== Trypanosoma cruzi C4B63_10g303, Transmembrane 9 superfamily member ==

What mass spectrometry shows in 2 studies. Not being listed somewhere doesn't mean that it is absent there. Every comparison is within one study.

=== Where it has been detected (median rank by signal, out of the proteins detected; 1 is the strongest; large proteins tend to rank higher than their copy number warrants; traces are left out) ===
- cultured cells (Trypanosoma cruzi with Rattus norvegicus) — #1200 of 3100 (1 study)
- cultured cells — #1700 of 3200 (1 study)
- trypomastigotes — #1500 of 2300 (1 study)

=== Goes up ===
- Trypanosoma cruzi Sylvio X10 amastigotes purified from infected H9-C2 cardiomyocyte cultures vs Trypanosoma cruzi Sylvio X10 epimastigotes from axenic culture | amastigotes vs epimastigotes | 1.6x (n=4)